Phosphorylation sites in tamoxifen-resistant versus parental MCF7 breast cancer cells

Tamoxifen-resistant (TAMR) MCF7 cells were derived by long-term culture in 4-hydroxytamoxifen, the active metabolite of tamoxifen. TAMR and parental cells were serum-starved for 24 hours and left unstimulated, and phosphopeptides were enriched by iron-based metal affinity chromatography before measurement. The study examines p21-activated kinase 1 (PAK1), a kinase downstream of RAC and CDC42 that has been linked to tamoxifen resistance.

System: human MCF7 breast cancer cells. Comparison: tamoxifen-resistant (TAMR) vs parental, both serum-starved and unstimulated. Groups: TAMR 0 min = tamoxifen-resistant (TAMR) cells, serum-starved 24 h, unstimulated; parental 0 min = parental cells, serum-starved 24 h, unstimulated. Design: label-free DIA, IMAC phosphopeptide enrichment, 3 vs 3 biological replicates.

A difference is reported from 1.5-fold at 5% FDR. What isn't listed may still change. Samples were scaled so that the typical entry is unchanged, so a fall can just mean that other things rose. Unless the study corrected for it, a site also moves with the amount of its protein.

Of 10259 phosphorylation sites compared, 183 were higher and 173 lower in “TAMR 0 min” than in “parental 0 min”.

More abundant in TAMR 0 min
COPB2 T861 [P35606] — 160x, 2/2 agree, q=0.01
HMGA1 S44 [P17096] — 130x, 3/3 agree, q=0.006
PGAM1 S23 [P18669] — 65x, 3/3 agree, q=0.008
BAD S99 [Q92934] — 43x, 3/3 agree, q=0.02
PGRMC2 S104 [O15173] — 39x, 3/3 agree, q=0.004
FARSA S301 [Q9Y285] — 35x, 3/3 agree, q=0.006
VPS26B S304 [Q4G0F5] — 34x, 3/3 agree, q=0.006
TAGLN2 S163 [P37802] — 23x, 3/3 agree, q=0.008
FGD3 S128 [Q5JSP0] — 22x, 3/3 agree, q=0.02
SLCO4A1 S34 [Q96BD0] — 22x, 3/3 agree, q=0.02
GOLIM4 S364 [O00461] — 20x, 3/3 agree, q=0.01
RPS6 S247 [P62753] — 17x, 3/3 agree, q=0.03
DDX46 S199 [Q7L014] — 16x, 3/3 agree, q=0.03
GOLM1 S187 [Q8NBJ4] — 16x, 3/3 agree, q=0.008
CASKIN1 S755 [Q8WXD9] — 15x, 3/3 agree, q=0.02
POLD1 S788 [P28340] — 14x, 2/2 agree, q=0.05
FLNA T2336 [P21333] — 14x, 3/3 agree, q=0.02
PNN S66 [Q9H307] — 14x, 3/3 agree, q=0.01
HMGA1 S103 [P17096] — 13x, 3/3 agree, q=0.04
NELFA T277 [Q9H3P2] — 13x, 3/3 agree, q=0.04
ARHGEF2 S645 [Q92974] — 13x, 3/3 agree, q=0.03
BAD S118 [Q92934] — 12x, 3/3 agree, q=0.01
DENND4C S1613 [Q5VZ89] — 12x, 3/3 agree, q=0.01
NUCB1 S369 [Q02818] — 12x, 3/3 agree, q=0.02
CDK17 S75 [Q00537] — 12x, 3/3 agree, q=0.04
FASN S1174 [P49327] — 11x, 3/3 agree, q=0.03
MDC1 S1086 [Q14676] — 11x, 3/3 agree, q=0.02
ZHX1 S202 [Q9UKY1] — 11x, 3/3 agree, q=0.04
DMXL1 S574 [Q9Y485] — 11x, 3/3 agree, q=0.01
TNS3 S776 [Q68CZ2] — 11x, 3/3 agree, q=0.01
AMPD2 S136 [Q01433] — 11x, 3/3 agree, q=0.01
ABCC4 S655 [O15439] — 11x, 3/3 agree, q=0.03
NUCB2 S332 [P80303] — 11x, 3/3 agree, q=0.02
PAK2 S197 [Q13177] — 10x, 3/3 agree, q=0.02
FLNA S1630 [P21333] — 10x, 3/3 agree, q=0.01
ZNF592 S78 [Q92610] — 10x, 3/3 agree, q=0.02
ERGIC3 S116 [Q9Y282] — 10x, 3/3 agree, q=0.02
BCL6 S404 [P41182] — 9.9x, 3/3 agree, q=0.02
HMGB3 S98 [O15347] — 9.9x, 3/3 agree, q=0.04
RABGAP1 S360 [Q9Y3P9] — 9.7x, 3/3 agree, q=0.02
TNS1 S1596 [Q9HBL0] — 9.5x, 3/3 agree, q=0.04
LIMCH1 S718 [Q9UPQ0] — 9.2x, 3/3 agree, q=0.02
MDC1 S955 [Q14676] — 9.1x, 3/3 agree, q=0.02
LRATD1 S38 [Q96KN4] — 8.8x, 3/3 agree, q=0.01
GRAMD2B S252 [Q96HH9] — 8.6x, 3/3 agree, q=0.02
PPL S887 [O60437] — 8.5x, 3/3 agree, q=0.04
MARK3 S391 [P27448] — 8.4x, 3/3 agree, q=0.02
OSBPL9 S326 [Q96SU4] — 8.4x, 3/3 agree, q=0.02
RHPN2 S639 [Q8IUC4] — 8.3x, 3/3 agree, q=0.03
TBX3 S456 [O15119] — 8.3x, 3/3 agree, q=0.02
ARMC1 S260 [Q9NVT9] — 8.2x, 3/3 agree, q=0.03
ABCC5 S60 [O15440] — 8.1x, 3/3 agree, q=0.04
PITPNM3 S907 [Q9BZ71] — 8.1x, 3/3 agree, q=0.04
ACACA S80 [Q13085] — 8x, 3/3 agree, q=0.01
PPP1R3E S16 [Q9H7J1] — 7.9x, 3/3 agree, q=0.02
CARMIL2 S1246 [Q6F5E8] — 7.9x, 3/3 agree, q=0.02
ARHGEF16 S107 [Q5VV41] — 7.9x, 3/3 agree, q=0.02
PTK2 Y397 [Q05397] — 7.9x, 3/3 agree, q=0.05
RIPK1 S320 [Q13546] — 7.6x, 3/3 agree, q=0.04
PIAS1 S485 [O75925] — 7.3x, 3/3 agree, q=0.03
MYCBP2 S3090 [O75592] — 7.2x, 3/3 agree, q=0.03
SLC4A7 S1176 [Q9Y6M7] — 7.2x, 3/3 agree, q=0.03
FLNA S2327 [P21333] — 7.2x, 3/3 agree, q=0.03
DENND4C S989 [Q5VZ89] — 7.2x, 3/3 agree, q=0.03
TNS3 S1441 [Q68CZ2] — 7x, 3/3 agree, q=0.01
AGFG1 S293 [P52594] — 6.8x, 3/3 agree, q=0.04
HTT S1874 [P42858] — 6.8x, 3/3 agree, q=0.03
LARP1 S766 [Q6PKG0] — 6.8x, 3/3 agree, q=0.02
SLCO4A1 S50 [Q96BD0] — 6.7x, 3/3 agree, q=0.05
SLC4A7 S233 [Q9Y6M7] — 6.7x, 3/3 agree, q=0.01
SYNJ2 S1124 [O15056] — 6.6x, 3/3 agree, q=0.01
MTDH S298 [Q86UE4] — 6.5x, 3/3 agree, q=0.02
ABCC5 S505 [O15440] — 6.5x, 3/3 agree, q=0.05
PRR5 S11 [P85299] — 6.5x, 3/3 agree, q=0.02
VAPA S65 [Q9P0L0] — 6.3x, 3/3 agree, q=0.01
MAPK14 Y182 [Q16539] — 6.3x, 3/3 agree, q=0.02
HSPB1 S15 [P04792] — 6.3x, 3/3 agree, q=0.03
ANK3 S4342 [Q12955] — 6.3x, 3/3 agree, q=0.02
PROSER2 S312 [Q86WR7] — 6.3x, 3/3 agree, q=0.03
SF3B1 S400 [O75533] — 6.2x, 3/3 agree, q=0.04
DFFA S28 [O00273] — 6.1x, 3/3 agree, q=0.03
ARHGAP5 S1176 [Q13017] — 6.1x, 3/3 agree, q=0.03
ARHGAP5 S1173 [Q13017] — 6.1x, 3/3 agree, q=0.03
ARHGAP19 S422 [Q14CB8] — 6x, 3/3 agree, q=0.04
MISP S543 [Q8IVT2] — 6x, 3/3 agree, q=0.03
IMMT S388 [Q16891] — 6x, 3/3 agree, q=0.02
SCRIB S35 [Q14160] — 6x, 3/3 agree, q=0.05
ALDH3A2 S293 [P51648] — 5.9x, 3/3 agree, q=0.04
TPD52L2 S96 [O43399] — 5.8x, 3/3 agree, q=0.02
CANX S564 [P27824] — 5.8x, 3/3 agree, q=0.02
RAPGEF6 S644 [Q8TEU7] — 5.7x, 3/3 agree, q=0.03
ASAP1 S839 [Q9ULH1] — 5.7x, 3/3 agree, q=0.02
CCDC88C S1887 [Q9P219] — 5.7x, 3/3 agree, q=0.04
PTBP1 S459 [P26599] — 5.6x, 3/3 agree, q=0.05
PLEKHA7 S631 [Q6IQ23] — 5.6x, 3/3 agree, q=0.04
STEAP3 S17 [Q658P3] — 5.5x, 3/3 agree, q=0.04
TPD52L2 S161 [O43399] — 5.5x, 3/3 agree, q=0.02
KIFAP3 S60 [Q92845] — 5.5x, 3/3 agree, q=0.05
ABCC5 S509 [O15440] — 5.3x, 3/3 agree, q=0.02
PHACTR2 S522 [O75167] — 5.3x, 3/3 agree, q=0.03
RIMS2 S400 [Q9UQ26] — 5.3x, 3/3 agree, q=0.04
CBL S669 [P22681] — 5.3x, 3/3 agree, q=0.04
NSF S207 [P46459] — 5.2x, 3/3 agree, q=0.03
ATG16L1 S289 and/or S290 [Q676U5] — 5.2x, 3/3 agree, q=0.05
AKAP13 T2467 [Q12802] — 5.1x, 3/3 agree, q=0.05
CLMN S635 [Q96JQ2] — 5.1x, 3/3 agree, q=0.03
SEPTIN7 T426 [Q16181] — 5.1x, 3/3 agree, q=0.04
PROSER2 S179 [Q86WR7] — 5.1x, 3/3 agree, q=0.03
DENND4A S1035 [Q7Z401] — 5.1x, 3/3 agree, q=0.03
FLNA S1084 [P21333] — 5x, 3/3 agree, q=0.02
WDR11 S205 [Q9BZH6] — 4.9x, 3/3 agree, q=0.05
VPS13D S1138 [Q5THJ4] — 4.9x, 3/3 agree, q=0.03
PRR14 T363 [Q9BWN1] — 4.9x, 3/3 agree, q=0.04
AAK1 S637 [Q2M2I8] — 4.8x, 3/3 agree, q=0.03
H3-4 S29 [Q16695] — 4.7x, 3/3 agree, q=0.02
BZW1 S391 [Q7L1Q6] — 4.7x, 3/3 agree, q=0.03
RTKN S30 [Q9BST9] — 4.7x, 3/3 agree, q=0.02
CD2AP S458 [Q9Y5K6] — 4.7x, 3/3 agree, q=0.04
RHPN2 S616 [Q8IUC4] — 4.6x, 3/3 agree, q=0.04
CTNNAL1 S374 [Q9UBT7] — 4.5x, 3/3 agree, q=0.03
MTCL1 S306 [Q9Y4B5] — 4.4x, 3/3 agree, q=0.04
CHORDC1 T47 [Q9UHD1] — 4.4x, 3/3 agree, q=0.03
CDH1 Y797 [P12830] — 4.3x, 3/3 agree, q=0.04
MGME1 S343 [Q9BQP7] — 4.3x, 3/3 agree, q=0.04
HTATSF1 S387 [O43719] — 4.3x, 3/3 agree, q=0.04
BCLAF1 S183 [Q9NYF8] — 4.2x, 3/3 agree, q=0.04
GOLM2 S366 [Q6P4E1] — 4.2x, 3/3 agree, q=0.04
WDR44 S262 [Q5JSH3] — 4.2x, 3/3 agree, q=0.04
LIMA1 S686 [Q9UHB6] — 4.2x, 3/3 agree, q=0.02
SHTN1 S101 [A0MZ66] — 4.2x, 3/3 agree, q=0.05
PTMS S5 [P20962] — 4.2x, 3/3 agree, q=0.02
FLNA S2152 [P21333] — 4.1x, 3/3 agree, q=0.02
MYO9B S1972 [Q13459] — 4.1x, 3/3 agree, q=0.04
CARMIL2 S1381 [Q6F5E8] — 4.1x, 3/3 agree, q=0.04
PHACTR2 S560 [O75167] — 4x, 3/3 agree, q=0.04
MAGI1 S741 [Q96QZ7] — 4x, 3/3 agree, q=0.05
ABI1 S222 [Q8IZP0] — 4x, 3/3 agree, q=0.04
CRTC3 S62 [Q6UUV7] — 4x, 3/3 agree, q=0.05
TTC9 S105 [Q92623] — 3.9x, 3/3 agree, q=0.04
GAPDH S83 [P04406] — 3.8x, 3/3 agree, q=0.05
DKC1 S485 [O60832] — 3.8x, 3/3 agree, q=0.03
LIMA1 S490 [Q9UHB6] — 3.8x, 3/3 agree, q=0.05
CDK17 S146 [Q00537] — 3.8x, 3/3 agree, q=0.04
ANKFY1 S861 [Q9P2R3] — 3.8x, 3/3 agree, q=0.05
CDK16 S119 [Q00536] — 3.7x, 3/3 agree, q=0.02
EEF2 S502 [P13639] — 3.7x, 3/3 agree, q=0.05
PPP1R12A S995 [O14974] — 3.6x, 3/3 agree, q=0.05
PHF2 S899 [O75151] — 3.6x, 3/3 agree, q=0.04
JPH1 T461 and/or S465 [Q9HDC5] — 3.6x, 3/3 agree, q=0.05
WASF2 S293 [Q9Y6W5] — 3.6x, 3/3 agree, q=0.04
VCL S290 [P18206] — 3.5x, 3/3 agree, q=0.02
SF3A1 S451 [Q15459] — 3.5x, 3/3 agree, q=0.04
RETREG3 S320 [Q86VR2] — 3.5x, 3/3 agree, q=0.02
HSPBP1 S351 [Q9NZL4] — 3.5x, 3/3 agree, q=0.04
STMN1 S46 [P16949] — 3.5x, 3/3 agree, q=0.03
RPTOR S722 [Q8N122] — 3.5x, 3/3 agree, q=0.03
LIMA1 S132 [Q9UHB6] — 3.5x, 3/3 agree, q=0.03
KLC2 S151 [Q9H0B6] — 3.4x, 3/3 agree, q=0.04
BRSK2 S367 [Q8IWQ3] — 3.4x, 3/3 agree, q=0.04
MTCH1 S4 [Q9NZJ7] — 3.4x, 3/3 agree, q=0.05
UBR7 S190 [Q8N806] — 3.4x, 3/3 agree, q=0.04
LRRFIP1 S581 [Q32MZ4] — 3.4x, 3/3 agree, q=0.04
LIMA1 S609 [Q9UHB6] — 3.4x, 3/3 agree, q=0.03
ARHGEF2 S886 [Q92974] — 3.4x, 3/3 agree, q=0.03
CBL S619 [P22681] — 3.4x, 3/3 agree, q=0.05
SCYL2 S677 [Q6P3W7] — 3.4x, 3/3 agree, q=0.04
HYCC2 S430 [Q8IXS8] — 3.3x, 3/3 agree, q=0.05
NCAM2 S765 [O15394] — 3.2x, 3/3 agree, q=0.03
TRIM16 S60 [O95361] — 3.2x, 3/3 agree, q=0.05
TBC1D1 S237 [Q86TI0] — 3.2x, 3/3 agree, q=0.03
PRKAB1 S108 [Q9Y478] — 3.2x, 3/3 agree, q=0.05
EPPK1 S2718 and/or S3783 and/or S4317 [P58107] — 3.2x, 3/3 agree, q=0.04
BCL10 S138 [O95999] — 3.1x, 3/3 agree, q=0.05
NOP56 S569 [O00567] — 3.1x, 3/3 agree, q=0.04
SHTN1 S249 [A0MZ66] — 3.1x, 3/3 agree, q=0.04
PABIR2 S50 [Q7Z309] — 3.1x, 3/3 agree, q=0.04
UBE2V1 S146 [Q13404] — 3x, 3/3 agree, q=0.05
ASMTL S239 [O95671] — 3x, 3/3 agree, q=0.03
MACF1 S7330 [Q9UPN3] — 2.9x, 3/3 agree, q=0.05
TEX2 S295 [Q8IWB9] — 2.7x, 3/3 agree, q=0.04
VCL S721 [P18206] — 2.6x, 3/3 agree, q=0.05
PGRMC1 S181 [O00264] — 2.6x, 3/3 agree, q=0.05
ACIN1 S710 [Q9UKV3] — 2.6x, 3/3 agree, q=0.05

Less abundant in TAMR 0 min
GART S802 [P22102] — 680x, 2/2 agree, q=0.01
NPY1R S368 [P25929] — 70x, 3/3 agree, q=0.004
SRGAP1 S906 [Q7Z6B7] — 42x, 3/3 agree, q=0.004
S100A9 T113 [P06702] — 36x, 3/3 agree, q=0.008
SLCO4C1 S16 [Q6ZQN7] — 34x, 3/3 agree, q=0.04
HSPB8 T87 [Q9UJY1] — 34x, 2/2 agree, q=0.02
PGM2L1 S175 [Q6PCE3] — 28x, 2/2 agree, q=0.04
MOCS2 S20 [O96007] — 23x, 3/3 agree, q=0.01
RPS3A S154 [P61247] — 23x, 3/3 agree, q=0.02
ASS1 T219 [P00966] — 22x, 3/3 agree, q=0.02
ADD1 S586 [P35611] — 21x, 3/3 agree, q=0.01
NOS1AP S374 [O75052] — 20x, 2/2 agree, q=0.04
NOS1AP S371 [O75052] — 20x, 2/2 agree, q=0.04
C1orf226 S18 [A1L170] — 18x, 3/3 agree, q=0.007
MARCKS S46 [P29966] — 18x, 3/3 agree, q=0.03
MARCKS S27 [P29966] — 17x, 2/2 agree, q=0.04
SGK3 S126 and/or S129 [Q96BR1] — 17x, 3/3 agree, q=0.01
CELSR2 S2648 [Q9HCU4] — 16x, 3/3 agree, q=0.008
N4BP3 S211 [O15049] — 15x, 2/2 agree, q=0.02
SPINT2 S119 [O43291] — 15x, 2/2 agree, q=0.02
DCLK1 S32 [O15075] — 15x, 3/3 agree, q=0.008
PHLDB1 S563 [Q86UU1] — 14x, 3/3 agree, q=0.01
AHNAK S216 [Q09666] — 13x, 3/3 agree, q=0.05
WDR44 S561 [Q5JSH3] — 13x, 2/2 agree, q=0.05
KIF12 S174 [Q96FN5] — 12x, 3/3 agree, q=0.02
PLXDC2 S506 [Q6UX71] — 12x, 3/3 agree, q=0.008
N4BP3 S176 [O15049] — 12x, 3/3 agree, q=0.02
ZNF318 S89 and/or S91 [Q5VUA4] — 12x, 3/3 agree, q=0.02
TBC1D9 S471 [Q6ZT07] — 12x, 3/3 agree, q=0.03
EIF3B S119 [P55884] — 12x, 3/3 agree, q=0.05
CRACDL S113 [Q6NV74] — 11x, 2/2 agree, q=0.02
NOS1AP T264 [O75052] — 11x, 3/3 agree, q=0.03
BAG3 S289 [O95817] — 11x, 2/2 agree, q=0.04
DLG5 S264 [Q8TDM6] — 10x, 3/3 agree, q=0.01
FAM83H S925 [Q6ZRV2] — 10x, 3/3 agree, q=0.02
PHLDB1 S324 [Q86UU1] — 10x, 3/3 agree, q=0.01
HIVEP1 S698 [P15822] — 10x, 2/2 agree, q=0.03
SLC7A5 S35 [Q01650] — 10x, 3/3 agree, q=0.04
TNS1 S1281 [Q9HBL0] — 10x, 2/2 agree, q=0.02
TACC2 S2226 [O95359] — 10x, 3/3 agree, q=0.03
DTNB S608 [O60941] — 9.7x, 3/3 agree, q=0.02
BAG3 S173 [O95817] — 9.4x, 3/3 agree, q=0.03
BEGAIN S246 [Q9BUH8] — 9.3x, 3/3 agree, q=0.02
MAST4 S1370 [O15021] — 9.3x, 3/3 agree, q=0.02
LARP4B S718 [Q92615] — 9.2x, 2/2 agree, q=0.04
CCDC14 S798 [Q49A88] — 9.2x, 3/3 agree, q=0.02
KIDINS220 S1555 [Q9ULH0] — 9.2x, 3/3 agree, q=0.01
ATRX S750 [P46100] — 9.1x, 2/2 agree, q=0.02
WASL Y256 [O00401] — 8.9x, 3/3 agree, q=0.01
PTPN21 S637 [Q16825] — 8.8x, 2/2 agree, q=0.03
IGSF9 S809 [Q9P2J2] — 8.6x, 2/2 agree, q=0.05
ZNF608 S964 [Q9ULD9] — 8.6x, 2/2 agree, q=0.03
ZNF462 S350 [Q96JM2] — 8.5x, 2/2 agree, q=0.03
N4BP3 S221 [O15049] — 8.5x, 2/2 agree, q=0.03
PLCD3 S496 [Q8N3E9] — 8.3x, 3/3 agree, q=0.01
USP1 S475 [O94782] — 8.1x, 3/3 agree, q=0.02
ZNF608 S1453 [Q9ULD9] — 8x, 2/2 agree, q=0.03
CD44 S706 [P16070] — 7.9x, 3/3 agree, q=0.04
AHNAK2 S842 and/or S1007 and/or S1337 [Q8IVF2] — 7.9x, 2/2 agree, q=0.05
RALGPS2 T326 [Q86X27] — 7.7x, 3/3 agree, q=0.01
RALGPS2 S329 [Q86X27] — 7.7x, 3/3 agree, q=0.01
AHNAK S177 [Q09666] — 7.6x, 3/3 agree, q=0.01
CCDC28B S46 [Q9BUN5] — 7.6x, 3/3 agree, q=0.03
BNIPL S88 [Q7Z465] — 7.4x, 2/2 agree, q=0.03
BBX S243 [Q8WY36] — 7.3x, 2/2 agree, q=0.05
TMX4 S251 [Q9H1E5] — 7.3x, 2/2 agree, q=0.04
CEP350 S2460 [Q5VT06] — 7.2x, 3/3 agree, q=0.03
TBC1D30 S713 [Q9Y2I9] — 7.1x, 3/3 agree, q=0.03
PCLAF S72 [Q15004] — 7.1x, 3/3 agree, q=0.02
KCNH2 S1137 [Q12809] — 7x, 2/2 agree, q=0.05
PJA1 T277 [Q8NG27] — 7x, 3/3 agree, q=0.05
EML4 S144 [Q9HC35] — 6.9x, 3/3 agree, q=0.04
SLC26A2 S16 [P50443] — 6.8x, 3/3 agree, q=0.02
ZNF2 S119 [Q9BSG1] — 6.8x, 2/2 agree, q=0.03
TBC1D15 S675 [Q8TC07] — 6.8x, 3/3 agree, q=0.02
PPM1J S76 [Q5JR12] — 6.8x, 3/3 agree, q=0.04
APPL1 S401 [Q9UKG1] — 6.6x, 2/2 agree, q=0.04
CTNND1 S320 [O60716] — 6.5x, 2/2 agree, q=0.03
AHNAK S5731 [Q09666] — 6.4x, 3/3 agree, q=0.04
MUS81 S95 [Q96NY9] — 6.4x, 3/3 agree, q=0.04
TANC2 S1545 [Q9HCD6] — 6.3x, 3/3 agree, q=0.01
SPTAN1 S1031 [Q13813] — 6.3x, 3/3 agree, q=0.03
GPSM2 S408 [P81274] — 6.3x, 3/3 agree, q=0.03
SLC26A2 S12 [P50443] — 6.2x, 3/3 agree, q=0.01
PIMREG S16 [Q9BSJ6] — 6.2x, 3/3 agree, q=0.04
AHNAK T490 [Q09666] — 6.2x, 3/3 agree, q=0.02
HEATR6 S643 [Q6AI08] — 6.2x, 3/3 agree, q=0.04
TET2 S1107 [Q6N021] — 6.2x, 3/3 agree, q=0.02
PUM2 S102 [Q8TB72] — 6.1x, 3/3 agree, q=0.03
NAB2 T434 [Q15742] — 6x, 2/2 agree, q=0.04
MGRN1 S515 [O60291] — 6x, 3/3 agree, q=0.04
PIMREG S131 [Q9BSJ6] — 5.9x, 3/3 agree, q=0.04
FAM83H S914 [Q6ZRV2] — 5.9x, 3/3 agree, q=0.01
ABLIM1 S431 [O14639] — 5.7x, 3/3 agree, q=0.03
MAST4 S1523 [O15021] — 5.7x, 3/3 agree, q=0.02
LRRC41 S155 [Q15345] — 5.7x, 3/3 agree, q=0.04
EPB41L1 S784 [Q9H4G0] — 5.7x, 3/3 agree, q=0.04
AHNAK S511 [Q09666] — 5.7x, 3/3 agree, q=0.03
FAM83H S903 [Q6ZRV2] — 5.6x, 3/3 agree, q=0.01
KCTD15 S38 [Q96SI1] — 5.3x, 3/3 agree, q=0.04
KCTD15 S35 [Q96SI1] — 5.3x, 3/3 agree, q=0.04
AHNAK S135 [Q09666] — 5.3x, 3/3 agree, q=0.02
DLG5 T1011 [Q8TDM6] — 5.2x, 3/3 agree, q=0.04
MICALL2 S294 [Q8IY33] — 5.2x, 2/2 agree, q=0.04
CAMSAP3 S368 [Q9P1Y5] — 5.1x, 3/3 agree, q=0.05
FAM83H S881 [Q6ZRV2] — 5.1x, 3/3 agree, q=0.01
PLCD3 S105 [Q8N3E9] — 5.1x, 3/3 agree, q=0.04
MLPH S266 [Q9BV36] — 5.1x, 3/3 agree, q=0.04
FAM83H S998 [Q6ZRV2] — 5x, 3/3 agree, q=0.02
ZNF106 S937 [Q9H2Y7] — 4.9x, 3/3 agree, q=0.04
ZNF608 S421 [Q9ULD9] — 4.9x, 2/2 agree, q=0.05
TIAM1 S726 [Q13009] — 4.9x, 3/3 agree, q=0.03
AHNAK S3054 and/or S3836 [Q09666] — 4.9x, 3/3 agree, q=0.02
AHNAK S4220 [Q09666] — 4.9x, 3/3 agree, q=0.02
PLEKHA6 S777 [Q9Y2H5] — 4.9x, 3/3 agree, q=0.02
SEMA4B S818 [Q9NPR2] — 4.9x, 3/3 agree, q=0.02
IRS2 S560 [Q9Y4H2] — 4.9x, 3/3 agree, q=0.04
TASOR S927 [Q9UK61] — 4.8x, 3/3 agree, q=0.02
SIPA1L3 S158 [O60292] — 4.8x, 3/3 agree, q=0.04
SIK3 S551 [Q9Y2K2] — 4.8x, 3/3 agree, q=0.05
PLEKHA6 Y492 [Q9Y2H5] — 4.8x, 2/2 agree, q=0.04
FAM83H S870 [Q6ZRV2] — 4.7x, 3/3 agree, q=0.02
IRS1 S1078 [P35568] — 4.7x, 3/3 agree, q=0.04
RHBDF2 S113 [Q6PJF5] — 4.7x, 3/3 agree, q=0.04
AHNAK S5739 [Q09666] — 4.6x, 3/3 agree, q=0.04
AHNAK S4425 and/or T4430 [Q09666] — 4.5x, 3/3 agree, q=0.03
NAB2 S479 [Q15742] — 4.5x, 3/3 agree, q=0.04
OVOL2 S269 [Q9BRP0] — 4.3x, 3/3 agree, q=0.03
AHNAK S4812 [Q09666] — 4.3x, 3/3 agree, q=0.03
AKAP11 S448 [Q9UKA4] — 4.3x, 3/3 agree, q=0.03
EPS8L1 T187 [Q8TE68] — 4.2x, 3/3 agree, q=0.05
S100A16 S2 [Q96FQ6] — 4.2x, 3/3 agree, q=0.02
MAP7D3 S461 [Q8IWC1] — 4.2x, 3/3 agree, q=0.04
ADD3 S42 [Q9UEY8] — 4.2x, 3/3 agree, q=0.04
SNX1 S72 [Q13596] — 4.1x, 3/3 agree, q=0.05
FAM83H S892 [Q6ZRV2] — 4.1x, 3/3 agree, q=0.02
CEP152 S1461 [O94986] — 4.1x, 3/3 agree, q=0.04
PPFIBP1 S794 [Q86W92] — 4.1x, 3/3 agree, q=0.03
RALGPS2 S296 and/or S308 [Q86X27] — 4.1x, 3/3 agree, q=0.03
KRT18 S42 [P05783] — 4.1x, 3/3 agree, q=0.05
MLPH S201 [Q9BV36] — 4.1x, 3/3 agree, q=0.04
STK17A S28 [Q9UEE5] — 4x, 3/3 agree, q=0.05
TMEM40 S137 [Q8WWA1] — 4x, 3/3 agree, q=0.04
BBX S183 [Q8WY36] — 4x, 2/2 agree, q=0.04
TPD52L1 S149 [Q16890] — 4x, 3/3 agree, q=0.03
BOLA1 S81 [Q9Y3E2] — 4x, 3/3 agree, q=0.03
FAM83H S936 [Q6ZRV2] — 3.9x, 3/3 agree, q=0.02
KALRN S1799 [O60229] — 3.9x, 3/3 agree, q=0.05
PFKFB2 S466 [O60825] — 3.8x, 3/3 agree, q=0.05
FOSL2 S200 [P15408] — 3.8x, 3/3 agree, q=0.03
TFAP2C S434 [Q92754] — 3.8x, 3/3 agree, q=0.05
RTKN S543 [Q9BST9] — 3.8x, 3/3 agree, q=0.04
TBC1D10A S383 [Q9BXI6] — 3.7x, 3/3 agree, q=0.04
FAM83H S523 [Q6ZRV2] — 3.7x, 3/3 agree, q=0.03
OTUD5 S64 [Q96G74] — 3.6x, 3/3 agree, q=0.02
MED13L S923 [Q71F56] — 3.6x, 3/3 agree, q=0.05
AHNAK S5749 [Q09666] — 3.6x, 3/3 agree, q=0.05
DSN1 S331 [Q9H410] — 3.5x, 3/3 agree, q=0.05
ERBB3 S982 [P21860] — 3.5x, 3/3 agree, q=0.04
DSP S2825 [P15924] — 3.5x, 3/3 agree, q=0.03
ARHGAP32 S952 [A7KAX9] — 3.5x, 3/3 agree, q=0.05
ERC1 S191 [Q8IUD2] — 3.4x, 3/3 agree, q=0.05
CLTC T394 [Q00610] — 3.4x, 3/3 agree, q=0.04
ERCC6L S14 [Q2NKX8] — 3.4x, 3/3 agree, q=0.04
SCRIB S504 [Q14160] — 3.3x, 3/3 agree, q=0.05
OCIAD1 S108 [Q9NX40] — 3.2x, 3/3 agree, q=0.04
MREG S213 [Q8N565] — 3.2x, 3/3 agree, q=0.05
CDV3 S107 [Q9UKY7] — 3.2x, 3/3 agree, q=0.05
C2CD5 S659 [Q86YS7] — 3.1x, 3/3 agree, q=0.05
RELL1 S109 [Q8IUW5] — 3.1x, 3/3 agree, q=0.05
KRT8 S274 [P05787] — 3.1x, 3/3 agree, q=0.04
IRS1 S636 [P35568] — 3x, 3/3 agree, q=0.05
SEPTIN9 T142 [Q9UHD8] — 2.3x, 3/3 agree, q=0.05

Two inhibitory sites on the pro-apoptotic protein BAD, S99 and S118, are raised in TAMR cells, in keeping with a survival signal in these cells. Several decreases, including those on HSPB8, ASS1, MOCS2 and NOS1AP, may partly reflect lower levels of the proteins themselves, since site levels are not corrected for protein abundance.